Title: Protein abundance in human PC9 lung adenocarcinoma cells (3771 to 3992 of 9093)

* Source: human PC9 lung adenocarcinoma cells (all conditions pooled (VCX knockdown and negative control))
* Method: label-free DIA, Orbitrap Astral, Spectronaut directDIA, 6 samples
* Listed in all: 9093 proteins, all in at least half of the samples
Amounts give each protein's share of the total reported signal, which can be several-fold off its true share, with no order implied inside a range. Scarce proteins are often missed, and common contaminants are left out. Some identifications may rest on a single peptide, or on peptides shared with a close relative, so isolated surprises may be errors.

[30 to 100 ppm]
* 10047136 protein kish-B precursor
* 10092689 LYR motif-containing protein 2
* 10190682 chromobox protein homolog 8
* 10190702 magnesium transporter MRS2 homolog, mitochondrial precursor
* 102467235 inner centromere protein isoform 1
* 102469037 transcription factor jun-D
* 10835159 plasminogen activator inhibitor 1 precursor
* 10880983 gephyrin isoform 1
* 109826564 neurofibromin isoform 1
* 11024698 bifunctional protein NCOAT isoform a
* 111607441 lysine-rich nucleolar protein 1
* 112382212 protein transport protein Sec24B isoform a
* 112789543 fidgetin-like protein 1
* 112807226 ELM2 and SANT domain-containing protein 1
* 113374156 vesicle transport through interaction with t-SNAREs homolog 1A
* 113420249 protein FAM203B
* 115527090 transmembrane and ubiquitin-like domain-containing protein 2 isoform b
* 116686114 fermitin family homolog 1
* 116734855 cysteine-rich with EGF-like domain protein 1 isoform 2 precursor
* 118498352 M-phase phosphoprotein 6
* 118600973 RNA-binding motif protein, X-linked 2
* 12758125 ribosomal RNA-processing protein 8
* 13129094 ashwin
* 13376162 protein FAM57A
* 134288896 protein FAM76B
* 13435397 PHD finger protein 1 isoform b
* 14149653 torsin-1B precursor
* 14150128 mitochondrial nucleoid factor 1
* 144922725 general transcription factor IIE subunit 1
* 145275187 tRNA (guanine(37)-N1)-methyltransferase
* 145275189 specifically androgen-regulated gene protein isoform 1
* 145275210 ribosome production factor 1
* 146219843 helicase SRCAP
* 146231998 ARF GTPase-activating protein GIT1 isoform 1
* 148368978 condensin-2 complex subunit H2 isoform 2
* 148664216 protein SDE2 homolog
* 148728166 oxidoreductase HTATIP2 isoform a precursor
* 148839292 probable cation-transporting ATPase 13A3
* 148839335 probable C-mannosyltransferase DPY19L1
* 149192862 BET1-like protein isoform 1
* 150170727 phytanoyl-CoA hydroxylase-interacting protein
* 150417996 ubiquitin-like modifier-activating enzyme 6
* 151301035 stAR-related lipid transfer protein 7, mitochondrial precursor
* 151301215 protein Wiz
* 153791502 transport and Golgi organization 6 homolog
* 153792148 threonine synthase-like 1
* 153792793 uncharacterized protein C8orf59
* 154146189 dedicator of cytokinesis protein 10
* 154350226 protein FAM184A isoform 1
* 154355002 protein strawberry notch homolog 2 isoform 1
* 156105689 methylmalonyl-CoA mutase, mitochondrial precursor
* 15626999 inosine triphosphate pyrophosphatase isoform a
* 16262452 cingulin
* 168480080 BCL2/adenovirus E1B 19 kDa protein-interacting protein 2
* 16950655 G1/S-specific cyclin-D1
* 18490991 lymphokine-activated killer T-cell-originated protein kinase
* 189217919 protein PAT1 homolog 1
* 189458812 1,4-alpha-glucan-branching enzyme
* 18959210 WAS/WASL-interacting protein family member 2
* 190358534 SWI/SNF-related matrix-associated actin-dependent regulator of chromatin subfamily A containing DEAD/H box 1 isoform b
* 190570176 transport and Golgi organization 2 homolog
* 194018490 ATPase family AAA domain-containing protein 3C
* 194394146 dipeptidyl peptidase 9
* 197333811 unhealthy ribosome biogenesis protein 2 homolog
* 197387275 surfeit locus protein 2
* 19923640 ribosome-releasing factor 2, mitochondrial isoform 1
* 19923729 leucine-rich repeat-containing protein 8C
* 19923812 oxysterol-binding protein-related protein 10 isoform 1
* 20127448 DNA polymerase alpha subunit B
* 20149576 nuclear factor erythroid 2-related factor 2 isoform 1
* 20149633 evolutionarily conserved signaling intermediate in Toll pathway, mitochondrial isoform 1 precursor
* 20270337 RNA polymerase-associated protein LEO1
* 20336302 putative ATP-dependent RNA helicase DHX33 isoform 1
* 205360956 cysteine-rich with EGF-like domain protein 2 isoform a precursor
* 20544129 probable ATP-dependent RNA helicase DHX35 isoform 1
* 207113162 treacle protein isoform e
* 209364547 protein SGT1 isoform 2
* 21071067 transcription initiation factor TFIID subunit 5
* 211971058 protein GPR107 isoform 1 precursor
* 21361278 alpha-globin transcription factor CP2 isoform 1
* 21361732 RING finger protein 121
* 214829673 ADP-ribosylation factor GTPase-activating protein 3 isoform 1
* 214831601 general transcription factor IIH subunit 1
* 214831730 fatty acid desaturase 1
* 21536359 transcription initiation factor TFIID subunit 6 isoform alpha
* 21686999 metalloendopeptidase OMA1, mitochondrial precursor
* 217272802 hyaluronan mediated motility receptor isoform a
* 217272844 inositol-tetrakisphosphate 1-kinase isoform a
* 218931251 sn1-specific diacylglycerol lipase beta isoform 1
* 22035672 thioredoxin reductase 2, mitochondrial precursor
* 221219024 pleckstrin homology-like domain family B member 1 isoform a
* 223555968 integrator complex subunit 9 isoform 1
* 223633988 uncharacterized protein KIAA1671
* 227499619 very long-chain acyl-CoA synthetase isoform 1
* 229094128 active breakpoint cluster region-related protein isoform c
* 23312364 E3 ubiquitin-protein ligase UHRF2
* 23510451 acylamino-acid-releasing enzyme
* 238231397 coiled-coil domain-containing protein 12 1
* 23943858 sorting nexin-8
* 239735519 myotubularin-related protein 5
* 24308390 tRNA-splicing endonuclease subunit Sen15 isoform 1
* 255652944 Niemann-Pick C1 protein precursor
* 255918141 chromosome alignment-maintaining phosphoprotein 1
* 262263327 trafficking protein particle complex subunit 1
* 27436925 E3 ubiquitin-protein ligase synoviolin isoform a precursor
* 27883866 synembryn-A
* 28558973 mediator of RNA polymerase II transcription subunit 14
* 28872812 MORC family CW-type zinc finger protein 3
* 295842492 syntaxin-3 isoform 2
* 29789379 phosphatidylcholine:ceramide cholinephosphotransferase 1
* 30023851 mediator of RNA polymerase II transcription subunit 20
* 30089954 DDB1- and CUL4-associated factor 8
* 30260188 Golgin subfamily A member 5
* 30409982 lysosomal-associated transmembrane protein 4B
* 308818209 GA-binding protein alpha chain
* 310832382 V-type proton ATPase 16 kDa proteolipid subunit
* 311771712 activating signal cointegrator 1 complex subunit 1 isoform b
* 312837064 TBC1 domain family member 23 isoform 1
* 31542306 charged multivesicular body protein 1b
* 31880783 protein pelota homolog
* 320461728 DNA replication ATP-dependent helicase/nuclease DNA2
* 322506097 histone-lysine N-methyltransferase EZH2 isoform c
* 323362983 ubiquitin conjugation factor E4 A isoform 2
* 32483367 origin recognition complex subunit 3 isoform 2
* 32967305 ubiquinone biosynthesis monooxygenase COQ6 isoform a
* 331284176 nuclear receptor corepressor 2 isoform 2
* 333108224 afadin isoform 1
* 33356550 G patch domain-containing protein 4 isoform 2
* 34101272 2-oxoisovalerate dehydrogenase subunit beta, mitochondrial precursor
* 34303937 RNA-binding motif protein, Y chromosome, family 1 member F/J
* 348041302 phosphatidylinositol 4-kinase alpha isoform 1
* 350529396 nuclear factor 1 C-type isoform 1
* 374717330 protein misato homolog 1 isoform b
* 38327642 WD repeat-containing protein 55
* 38679907 tumor protein p63-regulated gene 1-like protein
* 39930469 ribosome production factor 2 homolog
* 39930531 EGF domain-specific O-linked N-acetylglucosamine transferase precursor
* 40068049 metal transporter CNNM3 isoform 1 precursor
* 40254462 guanine nucleotide-binding protein G(q) subunit alpha
* 40548387 lysophospholipid acyltransferase 2
* 406601114 tetratricopeptide repeat protein 19, mitochondrial isoform 1 precursor
* 411147363 ATP-binding cassette sub-family B member 7, mitochondrial isoform 2
* 41349495 DNA primase large subunit
* 419635745 tRNA-dihydrouridine(20) synthase
* 42544233 leucine-rich repeat neuronal protein 2 precursor
* 42560237 poliovirus receptor-related protein 1 isoform 1 precursor
* 42734325 wings apart-like protein homolog
* 444299649 protein CASC5 isoform 1
* 44680148 solute carrier family 23 member 2
* 4502735 cyclin-dependent kinase 4
* 4503049 cysteine-rich protein 2 isoform 1
* 4503101 cysteine and glycine-rich protein 2
* 4503827 frizzled-2 precursor
* 4504009 alpha-galactosidase A precursor
* 4504201 general transcription factor IIH subunit 4
* 4504253 histone H2A.x
* 4504975 low-density lipoprotein receptor isoform 1 precursor
* 4505351 bifunctional heparan sulfate N-deacetylase/N-sulfotransferase 1
* 4505865 urokinase plasminogen activator surface receptor isoform 1 precursor
* 4506749 ribonucleoside-diphosphate reductase large subunit
* 4506961 gem-associated protein 2 isoform alpha
* 4507319 surfeit locus protein 1
* 4507447 transcription factor AP-4
* 4507541 tetraspanin-6
* 4557010 lysosomal acid phosphatase isoform 1 precursor
* 4557563 TFIIH basal transcription factor complex helicase XPB subunit
* 4557587 fumarylacetoacetase
* 46255007 reticulon-2 isoform C
* 4757988 probable cytosolic iron-sulfur protein assembly protein CIAO1
* 4759050 ribosomal protein S6 kinase alpha-3
* 4826940 lysosomal Pro-X carboxypeptidase isoform 1 preproprotein
* 4885419 zinc finger and BTB domain-containing protein 48
* 4885467 melanoma-associated antigen 3
* 49355757 vesicle transport protein SFT2C
* 49410495 testis-specific Y-encoded-like protein 5
* 5031611 BET1 homolog
* 5032033 RNA-binding protein 6 isoform 1
* 5032117 sigma non-opioid intracellular receptor 1 isoform 1
* 50541950 Golgin subfamily A member 7 isoform a
* 51702245 protein MANBAL
* 52856421 chromatin complexes subunit BAP18 isoform 2
* 53759134 endonuclease G, mitochondrial precursor
* 5453565 brain-specific angiogenesis inhibitor 1-associated protein 2 isoform 3
* 5453898 peptidyl-prolyl cis-trans isomerase NIMA-interacting 1
* 55743075 angio-associated migratory cell protein
* 55743132 ribonuclease P protein subunit p40
* 56606061 mitochondrial import inner membrane translocase subunit Tim22
* 56699482 protein FAM98A
* 56699485 eukaryotic translation initiation factor 2D isoform 1
* 56788356 tuftelin-interacting protein 11
* 57242755 calsyntenin-1 isoform 2 precursor
* 5729820 phenylalanine--tRNA ligase, mitochondrial precursor
* 5730116 dynactin subunit 6
* 6005948 WW domain-binding protein 4
* 62243374 mitotic spindle assembly checkpoint protein MAD1
* 62243696 cohesin subunit SA-1
* 6631085 dnaJ homolog subfamily B member 4
* 67188445 RNA polymerase II subunit A C-terminal domain phosphatase isoform 1
* 67782362 ATP-dependent RNA helicase DHX29
* 6912440 zinc finger protein 346
* 6912708 mitochondrial import inner membrane translocase subunit Tim10
* 71274144 AT-hook DNA-binding motif-containing protein 1
* 7657667 ubiquitin-like protein 4A
* 7661636 pre-mRNA-splicing factor SYF2 isoform 1
* 7662158 F-box only protein 28 isoform a
* 76880486 activating signal cointegrator 1 complex subunit 3 isoform a
* 7706367 DNA replication complex GINS protein PSF2
* 7706643 pleckstrin-2
* 7706757 V-type proton ATPase subunit D
* 78000158 translation initiation factor eIF-2B subunit delta isoform 2
* 78486586 bolA-like protein 3 isoform 1
* 8051636 exportin-T
* 87299628 biorientation of chromosomes in cell division protein 1-like 1
* 8922652 ADP-ribosylation factor GTPase-activating protein 1 isoform a
* 8923516 ankyrin repeat and SOCS box protein 6 isoform 1
* 93102377 RNA polymerase I-specific transcription initiation factor RRN3
* 93141039 nuclear respiratory factor 1
* 93277113 mitochondrial GTPase 1
* 94681046 metal transporter CNNM4 precursor
* 9558759 metalloreductase STEAP1
* 9910266 kinesin-like protein KIF15
* 9966805 ATP-dependent RNA helicase DDX24